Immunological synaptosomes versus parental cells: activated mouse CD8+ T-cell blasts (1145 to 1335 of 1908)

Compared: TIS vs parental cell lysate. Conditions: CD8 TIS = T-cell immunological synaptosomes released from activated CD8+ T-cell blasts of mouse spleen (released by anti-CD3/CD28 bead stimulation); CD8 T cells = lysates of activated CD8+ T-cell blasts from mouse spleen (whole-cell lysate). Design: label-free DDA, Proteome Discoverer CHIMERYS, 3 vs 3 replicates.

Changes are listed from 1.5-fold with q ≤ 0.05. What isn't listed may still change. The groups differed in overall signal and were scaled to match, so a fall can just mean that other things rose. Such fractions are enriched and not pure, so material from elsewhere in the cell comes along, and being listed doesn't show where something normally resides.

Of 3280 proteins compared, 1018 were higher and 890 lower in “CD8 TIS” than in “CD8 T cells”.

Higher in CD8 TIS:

| symbol | accession | protein name | fold | consistent replicates | q |
| --- | --- | --- | --- | --- | --- |
| M6pr | P24668 | Cation-dependent mannose-6-phosphate receptor | 8.7x | 3/3 | 0.005 |
| Lypla2 | Q9WTL7 | Acyl-protein thioesterase 2 | 8.7x | 3/3 | 0.002 |
| Dock8 | Q8C147 | Dedicator of cytokinesis protein 8 | 8.7x | 3/3 | 5e-05 |
| Coro1b | Q9WUM3 | Coronin-1B | 8.7x | 3/3 | 0.0005 |
| Araf | P04627 | Serine/threonine-protein kinase A-Raf | 8.6x | 3/3 | 0.0004 |
| Fmnl3 | Q6ZPF4 | Formin-like protein 3 | 8.6x | 3/3 | 0.003 |
| Cotl1 | Q9CQI6 | Coactosin-like protein | 8.6x | 3/3 | 0.0007 |
| Smpdl3b | P58242 | Acid sphingomyelinase-like phosphodiesterase 3b | 8.6x | 3/3 | 0.002 |
| Foxk1 | P42128 | Forkhead box protein K1 | 8.6x | 2/2 | 0.02 |
| Sf1 | Q64213 | Splicing factor 1 | 8.6x | 3/3 | 0.004 |
| Gimap1 | P70224 | GTPase IMAP family member 1 | 8.5x | 3/3 | 0.008 |
| Actr3 | Q99JY9 | Actin-related protein 3 | 8.4x | 3/3 | 0.0002 |
| Terf2 | O35144 | Telomeric repeat-binding factor 2 | 8.4x | 3/3 | 0.001 |
| Snx9 | Q91VH2 | Sorting nexin-9 | 8.4x | 3/3 | 0.0007 |
| F2r | P30558 | Proteinase-activated receptor 1 | 8.3x | 3/3 | 0.0005 |
| Taf2 | Q8C176 | Transcription initiation factor TFIID subunit 2 | 8.3x | 3/3 | 0.0008 |
| S100a6 | P14069 | Protein S100-A6 | 8.3x | 3/3 | 0.004 |
| Ythdf3 | Q8BYK6 | YTH domain-containing family protein 3 | 8.2x | 2/2 | 0.01 |
| Tprn | A2AI08 | Taperin | 8.2x | 3/3 | 0.002 |
| Tgfb1 | P04202 | Transforming growth factor beta-1 proprotein | 8.2x | 3/3 | 0.02 |
| Cpne3 | Q8BT60 | Copine-3 | 8.2x | 3/3 | 0.0002 |
| Ostf1 | Q62422 | Osteoclast-stimulating factor 1 | 8.1x | 3/3 | 0.003 |
| Grb2 | Q60631 | Growth factor receptor-bound protein 2 | 8.1x | 3/3 | 0.0002 |
| Tnf | P06804 | Tumor necrosis factor | 8x | 3/3 | 0.004 |
| Il3ra | P26952 | Interleukin-3 receptor subunit alpha | 7.9x | 3/3 | 0.002 |
| Twf2 | Q9Z0P5 | Twinfilin-2 | 7.9x | 3/3 | 0.0007 |
| Shoc2 | O88520 | Leucine-rich repeat protein SHOC-2 | 7.9x | 3/3 | 0.0004 |
| Coro1a | O89053 | Coronin-1A | 7.9x | 3/3 | 0.0003 |
| Anxa4 | P97429 | Annexin A4 | 7.9x | 3/3 | 0.0002 |
| Coro7 | Q9D2V7 | Coronin-7 | 7.6x | 3/3 | 7e-05 |
| Gzmc | P08882 | Granzyme C | 7.6x | 3/3 | 0.02 |
| Dsp | E9Q557 | Desmoplakin | 7.6x | 2/2 | 0.02 |
| Kcnab2 | P62482 | Voltage-gated potassium channel subunit beta-2 | 7.6x | 3/3 | 0.003 |
| Nelfa | Q8BG30 | Negative elongation factor A | 7.6x | 3/3 | 0.0004 |
| Stk24 | Q99KH8 | Serine/threonine-protein kinase 24 | 7.6x | 3/3 | 0.0003 |
| Sh2d1a | O88890 | SH2 domain-containing protein 1A | 7.6x | 3/3 | 0.002 |
| Scaf4 | Q7TSH6 | SR-related and CTD-associated factor 4 | 7.6x | 3/3 | 0.02 |
| Adam10 | O35598 | Disintegrin and metalloproteinase domain-containing protein 10 | 7.6x | 3/3 | 0.001 |
| Clptm1 | Q8VBZ3 | Putative lipid scramblase CLPTM1 | 7.5x | 2/2 | 0.02 |
| Rmdn3 | Q3UJU9 | Regulator of microtubule dynamics protein 3 | 7.5x | 2/2 | 0.005 |
| Echdc1 | Q9D9V3 | Ethylmalonyl-CoA decarboxylase | 7.4x | 3/3 | 0.005 |
| Ubxn4 | Q8VCH8 | UBX domain-containing protein 4 | 7.4x | 3/3 | 0.03 |
| Ttyh3 | Q6P5F7 | Protein tweety homolog 3 | 7.4x | 3/3 | 0.003 |
| Capzb | P47757 | F-actin-capping protein subunit beta | 7.4x | 3/3 | 7e-05 |
| Ambra1 | A2AH22 | Activating molecule in BECN1-regulated autophagy protein 1 | 7.4x | 2/2 | 0.01 |
| Vps4a | Q8VEJ9 | Vacuolar protein sorting-associated protein 4A | 7.3x | 3/3 | 0.0007 |
| Rabl3 | Q9D4V7 | Rab-like protein 3 | 7.2x | 2/2 | 0.02 |
| Rbmxl1 | Q91VM5 | RNA binding motif protein, X-linked-like-1 | 7.2x | 3/3 | 0.007 |
| Cdk17 | Q8K0D0 | Cyclin-dependent kinase 17 | 7.2x | 3/3 | 0.001 |
| Arhgap5 | P97393 | Rho GTPase-activating protein 5 | 7.1x | 2/2 | 0.02 |
| Nptn | P97300 | Neuroplastin | 7.1x | 3/3 | 0.0004 |
| Acbd3 | Q8BMP6 | Golgi resident protein GCP60 | 7.1x | 3/3 | 0.02 |
| Vasp | P70460 | Vasodilator-stimulated phosphoprotein | 7x | 3/3 | 0.002 |
| Neu3 | Q9JMH7 | Sialidase-3 | 7x | 3/3 | 0.003 |
| Nif3l1 | Q9EQ80 | NIF3-like protein 1 | 7x | 3/3 | 0.01 |
| Il17ra | Q60943 | Interleukin-17 receptor A | 7x | 3/3 | 0.03 |
| Cdca3 | Q99M54 | Cell division cycle-associated protein 3 | 7x | 3/3 | 0.01 |
| Arhgap15 | Q811M1 | Rho GTPase-activating protein 15 | 7x | 3/3 | 0.008 |
| Erap1 | Q9EQH2 | Endoplasmic reticulum aminopeptidase 1 | 7x | 3/3 | 0.001 |
| H2-Q7 | P14429 | H-2 class I histocompatibility antigen, Q7 alpha chain | 6.9x | 3/3 | 0.0008 |
| Hsd17b4 | P51660 | Peroxisomal multifunctional enzyme type 2 | 6.8x | 3/3 | 0.01 |
| Inpp5d | Q9ES52 | Phosphatidylinositol 3,4,5-trisphosphate 5-phosphatase 1 | 6.8x | 3/3 | 0.0002 |
| Lsp1 | P19973 | Lymphocyte-specific protein 1 | 6.8x | 3/3 | 7e-05 |
| S100a11 | P50543 | Protein S100-A11 | 6.8x | 3/3 | 0.02 |
| Mpp1 | P70290 | 55 kDa erythrocyte membrane protein | 6.8x | 3/3 | 0.0004 |
| Snx6 | Q6P8X1 | Sorting nexin-6 | 6.8x | 3/3 | 0.0009 |
| Dock2 | Q8C3J5 | Dedicator of cytokinesis protein 2 | 6.7x | 3/3 | 6e-05 |
| Lims1 | Q99JW4 | LIM and senescent cell antigen-like-containing domain protein 1 | 6.7x | 3/3 | 0.0007 |
| Zyx | Q62523 | Zyxin | 6.7x | 3/3 | 0.003 |
| Prkca | P20444 | Protein kinase C alpha type | 6.7x | 3/3 | 0.01 |
| Dhrs13 | Q5SS80 | Dehydrogenase/reductase SDR family member 13 | 6.7x | 3/3 | 0.002 |
| Arf4 | P61750 | ADP-ribosylation factor 4 | 6.7x | 3/3 | 0.0006 |
| Ap2m1 | P84091 | AP-2 complex subunit mu | 6.6x | 3/3 | 0.002 |
| Plcg2 | Q8CIH5 | 1-phosphatidylinositol 4,5-bisphosphate phosphodiesterase gamma-2 | 6.6x | 3/3 | 0.005 |
| Ikbkb | O88351 | Inhibitor of nuclear factor kappa-B kinase subunit beta | 6.6x | 3/3 | 0.01 |
| Surf6 | P70279 | Surfeit locus protein 6 | 6.6x | 3/3 | 0.007 |
| Mug2 | P28666 | Murinoglobulin-2 | 6.5x | 3/3 | 0.02 |
| Sipa1 | P46062 | Signal-induced proliferation-associated protein 1 | 6.5x | 3/3 | 0.001 |
| Iqgap1 | Q9JKF1 | Ras GTPase-activating-like protein IQGAP1 | 6.5x | 3/3 | 8e-05 |
| Gmfb | Q9CQI3 | Glia maturation factor beta | 6.5x | 3/3 | 0.005 |
| Eml4 | Q3UMY5 | Echinoderm microtubule-associated protein-like 4 | 6.5x | 3/3 | 0.004 |
| Rab5c | P35278 | Ras-related protein Rab-5C | 6.5x | 3/3 | 0.0003 |
| Nck1 | Q99M51 | SH2/SH3 adapter protein Nck1 | 6.4x | 3/3 | 0.02 |
| Rab14 | Q91V41 | Ras-related protein Rab-14 | 6.4x | 3/3 | 0.0003 |
| Pip4k2c | Q91XU3 | Phosphatidylinositol 5-phosphate 4-kinase type-2 gamma | 6.4x | 3/3 | 0.007 |
| Tnik | P83510 | Traf2 and NCK-interacting protein kinase | 6.4x | 3/3 | 0.0002 |
| Plscr3 | Q9JIZ9 | Phospholipid scramblase 3 | 6.4x | 3/3 | 0.005 |
| Scamp2 | Q9ERN0 | Secretory carrier-associated membrane protein 2 | 6.4x | 2/2 | 0.006 |
| Taok1 | Q5F2E8 | Serine/threonine-protein kinase TAO1 | 6.3x | 3/3 | 0.005 |
| Slc9a9 | Q8BZ00 | Sodium/hydrogen exchanger 9 | 6.3x | 3/3 | 0.0006 |
| Stk38 | Q91VJ4 | Serine/threonine-protein kinase 38 | 6.2x | 3/3 | 0.0003 |
| Fam107b | Q3TGF2 | Protein FAM107B | 6.2x | 3/3 | 0.009 |
| Tln1 | P26039 | Talin-1 | 6.2x | 3/3 | 0.0009 |
| Card11 | Q8CIS0 | Caspase recruitment domain-containing protein 11 | 6.1x | 3/3 | 0.007 |
| C2cd5 | Q7TPS5 | C2 domain-containing protein 5 | 6.1x | 3/3 | 0.003 |
| Tes | P47226 | Testin | 6.1x | 3/3 | 0.002 |

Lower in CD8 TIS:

| gene | protein id | description | fold | consistent replicates | q |
| --- | --- | --- | --- | --- | --- |
| Dnmt1 | P13864 | DNA (cytosine-5)-methyltransferase 1 | 4.7x | 3/3 | 0.0008 |
| Pus7 | Q91VU7 | Pseudouridylate synthase 7 homolog | 4.7x | 3/3 | 0.002 |
| Atl3 | Q91YH5 | Atlastin-3 | 4.7x | 2/2 | 0.04 |
| Rfc5 | Q9D0F6 | Replication factor C subunit 5 | 4.7x | 3/3 | 0.003 |
| Aldh18a1 | Q9Z110 | Delta-1-pyrroline-5-carboxylate synthase | 4.7x | 3/3 | 0.003 |
| Pold1 | P52431 | DNA polymerase delta catalytic subunit | 4.6x | 3/3 | 0.02 |
| Oxct1 | Q9D0K2 | Succinyl-CoA:3-ketoacid coenzyme A transferase 1, mitochondrial | 4.6x | 3/3 | 0.01 |
| Ddx17 | Q501J6 | Probable ATP-dependent RNA helicase DDX17 | 4.6x | 3/3 | 0.0008 |
| Dohh | Q99LN9 | Deoxyhypusine hydroxylase | 4.6x | 3/3 | 0.03 |
| Mlec | Q6ZQI3 | Malectin | 4.6x | 3/3 | 0.04 |
| Rbbp7 | Q60973 | Histone-binding protein RBBP7 | 4.5x | 3/3 | 0.001 |
| Hist1h2af | Q8CGP5 | Histone H2A type 1-F | 4.5x | 3/3 | 0.0002 |
| Nup107 | Q8BH74 | Nuclear pore complex protein Nup107 | 4.5x | 3/3 | 0.008 |
| Tbx21 | Q9JKD8 | T-box transcription factor TBX21 | 4.5x | 2/2 | 0.04 |
| Ncl | P09405 | Nucleolin | 4.5x | 3/3 | 0.002 |
| Samm50 | Q8BGH2 | Sorting and assembly machinery component 50 homolog | 4.5x | 3/3 | 0.01 |
| Caprin1 | Q60865 | Caprin-1 | 4.5x | 3/3 | 0.02 |
| Eif3a | P23116 | Eukaryotic translation initiation factor 3 subunit A | 4.5x | 3/3 | 0.01 |
| Rps10 | P63325 | Small ribosomal subunit protein eS10 | 4.5x | 3/3 | 0.002 |
| Eef1d | P57776 | Elongation factor 1-delta | 4.5x | 3/3 | 0.004 |
| Pmvk | Q9D1G2 | Phosphomevalonate kinase | 4.5x | 3/3 | 0.03 |
| Ipo8 | Q7TMY7 | Importin-8 | 4.5x | 2/2 | 0.04 |
| Psmb9 | O35522 | Proteasome subunit beta type-9 | 4.5x | 3/3 | 0.03 |
| Sumo2 | P61957 | Small ubiquitin-related modifier 2 | 4.4x | 3/3 | 0.004 |
| Skic8 | Q9ERF3 | Superkiller complex protein 8 | 4.4x | 3/3 | 0.01 |
| Gtpbp1 | O08582 | GTP-binding protein 1 | 4.4x | 3/3 | 0.05 |
| Uba3 | Q8C878 | NEDD8-activating enzyme E1 catalytic subunit | 4.4x | 2/2 | 0.006 |
| Cops6 | O88545 | COP9 signalosome complex subunit 6 | 4.4x | 3/3 | 0.01 |
| Alyref | O08583 | THO complex subunit 4 | 4.4x | 3/3 | 0.002 |
| Ptcd3 | Q14C51 | Small ribosomal subunit protein mS39 | 4.4x | 3/3 | 0.01 |
| Srsf2 | Q62093 | Serine/arginine-rich splicing factor 2 | 4.3x | 3/3 | 0.004 |
| Pdia6 | Q922R8 | Protein disulfide-isomerase A6 | 4.3x | 3/3 | 0.0006 |
| Hspa9 | P38647 | Stress-70 protein, mitochondrial | 4.3x | 3/3 | 0.01 |
| Xcl1 | P47993 | Lymphotactin | 4.3x | 3/3 | 0.002 |
| Hist2h2aa1 | Q6GSS7 | Histone H2A type 2-A | 4.2x | 3/3 | 0.004 |
| Ddx5 | Q61656 | Probable ATP-dependent RNA helicase DDX5 | 4.2x | 3/3 | 0.0002 |
| Abracl | Q4KML4 | Costars family protein ABRACL | 4.2x | 3/3 | 0.04 |
| Cacybp | Q9CXW3 | Calcyclin-binding protein | 4.2x | 3/3 | 0.008 |
| Ubr7 | Q8BU04 | Putative E3 ubiquitin-protein ligase UBR7 | 4.2x | 2/2 | 0.03 |
| Pgm2 | Q7TSV4 | Phosphopentomutase | 4.1x | 3/3 | 0.02 |
| Mtpn | P62774 | Myotrophin | 4.1x | 3/3 | 0.02 |
| Trap1 | Q9CQN1 | Heat shock protein 75 kDa, mitochondrial | 4.1x | 3/3 | 0.004 |
| Sae1 | Q9R1T2 | SUMO-activating enzyme subunit 1 | 4.1x | 3/3 | 0.001 |
| Ppp4r3a | Q6P2K6 | Serine/threonine-protein phosphatase 4 regulatory subunit 3A | 4.1x | 3/3 | 0.003 |
| Ruvbl1 | P60122 | RuvB-like 1 | 4.1x | 3/3 | 0.004 |
| Uck2 | Q99PM9 | Uridine-cytidine kinase 2 | 4x | 3/3 | 0.008 |
| Urod | P70697 | Uroporphyrinogen decarboxylase | 4x | 3/3 | 0.01 |
| Snrpb | P27048 | Small nuclear ribonucleoprotein-associated protein B | 4x | 3/3 | 0.007 |
| Lbr | Q3U9G9 | Delta(14)-sterol reductase LBR | 4x | 3/3 | 0.0002 |
| Nudcd1 | Q6PIP5 | NudC domain-containing protein 1 | 4x | 3/3 | 0.02 |
| Strap | Q9Z1Z2 | Serine-threonine kinase receptor-associated protein | 4x | 3/3 | 0.001 |
| Rps24 | P62849 | Small ribosomal subunit protein eS24 | 4x | 3/3 | 0.008 |
| Vps45 | P97390 | Vacuolar protein sorting-associated protein 45 | 4x | 3/3 | 0.02 |
| Usp14 | Q9JMA1 | Ubiquitin carboxyl-terminal hydrolase 14 | 4x | 3/3 | 0.02 |
| Snrpa1 | P57784 | U2 small nuclear ribonucleoprotein A' | 3.9x | 3/3 | 0.03 |
| Inpp4b | Q6P1Y8 | Type II inositol 3,4-bisphosphate 4-phosphatase | 3.9x | 3/3 | 0.002 |
| Cisd1 | Q91WS0 | CDGSH iron-sulfur domain-containing protein 1 | 3.9x | 2/2 | 0.02 |
| Zmpste24 | Q80W54 | CAAX prenyl protease 1 homolog | 3.9x | 3/3 | 0.03 |
| Nub1 | P54729 | NEDD8 ultimate buster 1 | 3.9x | 3/3 | 0.009 |
| Nop56 | Q9D6Z1 | Nucleolar protein 56 | 3.9x | 3/3 | 0.0004 |
| Ddx6 | P54823 | Probable ATP-dependent RNA helicase DDX6 | 3.9x | 3/3 | 0.0009 |
| Snw1 | Q9CSN1 | SNW domain-containing protein 1 | 3.9x | 3/3 | 0.002 |
| Polr1d | P97304 | DNA-directed RNA polymerases I and III subunit RPAC2 | 3.9x | 2/2 | 0.03 |
| Eif3j2 | Q66JS6 | Eukaryotic translation initiation factor 3 subunit J-B | 3.9x | 3/3 | 0.003 |
| Apeh | Q8R146 | Acylamino-acid-releasing enzyme | 3.9x | 3/3 | 0.04 |
| Ddx18 | Q8K363 | ATP-dependent RNA helicase DDX18 | 3.9x | 3/3 | 0.002 |
| Carm1 | Q9WVG6 | Histone-arginine methyltransferase CARM1 | 3.8x | 3/3 | 0.02 |
| Sf3b1 | Q99NB9 | Splicing factor 3B subunit 1 | 3.8x | 3/3 | 0.0004 |
| Ak2 | Q9WTP6 | Adenylate kinase 2, mitochondrial | 3.8x | 3/3 | 0.002 |
| Psmd4 | O35226 | 26S proteasome non-ATPase regulatory subunit 4 | 3.8x | 3/3 | 0.003 |
| Matr3 | Q8K310 | Matrin-3 | 3.8x | 3/3 | 0.02 |
| Mcm7 | Q61881 | DNA replication licensing factor MCM7 | 3.8x | 3/3 | 0.003 |
| Polr2b | Q8CFI7 | DNA-directed RNA polymerase II subunit RPB2 | 3.8x | 3/3 | 0.0009 |
| Metap1 | Q8BP48 | Methionine aminopeptidase 1 | 3.8x | 3/3 | 0.004 |
| Ddx21 | Q9JIK5 | Nucleolar RNA helicase 2 | 3.8x | 3/3 | 0.0002 |
| Prpf31 | Q8CCF0 | U4/U6 small nuclear ribonucleoprotein Prp31 | 3.8x | 2/2 | 0.02 |
| Serbp1 | Q9CY58 | SERPINE1 mRNA-binding protein 1 | 3.8x | 3/3 | 0.02 |
| Pfkl | P12382 | ATP-dependent 6-phosphofructokinase, liver type | 3.8x | 3/3 | 0.006 |
| Hnrnpa2b1 | O88569 | Heterogeneous nuclear ribonucleoproteins A2/B1 | 3.8x | 3/3 | 0.0004 |
| Pds5a | Q6A026 | Sister chromatid cohesion protein PDS5 homolog A | 3.8x | 3/3 | 0.001 |
| Eif2b2 | Q99LD9 | Translation initiation factor eIF2B subunit beta | 3.7x | 3/3 | 0.008 |
| Pde3b | Q61409 | cGMP-inhibited 3',5'-cyclic phosphodiesterase 3B | 3.7x | 2/2 | 0.03 |
| Rrp12 | Q6P5B0 | RRP12-like protein | 3.7x | 3/3 | 0.01 |
| Naxe | Q8K4Z3 | NAD(P)H-hydrate epimerase | 3.7x | 3/3 | 0.02 |
| Exosc4 | Q921I9 | Exosome complex component RRP41 | 3.7x | 3/3 | 0.005 |
| Utp18 | Q5SSI6 | U3 small nucleolar RNA-associated protein 18 homolog | 3.7x | 2/2 | 0.009 |
| Mki67 | E9PVX6 | Proliferation marker protein Ki-67 | 3.7x | 3/3 | 0.02 |
| Rps15a | P62245 | Small ribosomal subunit protein uS8 | 3.6x | 3/3 | 0.001 |
| Acaa1a | Q921H8 | 3-ketoacyl-CoA thiolase A, peroxisomal | 3.6x | 3/3 | 0.03 |
| Lsg1 | Q3UM18 | Large subunit GTPase 1 homolog | 3.6x | 3/3 | 0.03 |
| Ppil4 | Q9CXG3 | Peptidyl-prolyl cis-trans isomerase-like 4 | 3.6x | 2/2 | 0.03 |
| Psph | Q99LS3 | Phosphoserine phosphatase | 3.6x | 3/3 | 0.002 |
| U2surp | Q6NV83 | U2 snRNP-associated SURP motif-containing protein | 3.6x | 3/3 | 0.02 |
| Cyc1 | Q9D0M3 | Cytochrome c1, heme protein, mitochondrial | 3.6x | 3/3 | 0.007 |
| Cdc5l | Q6A068 | Cell division cycle 5-like protein | 3.6x | 3/3 | 0.02 |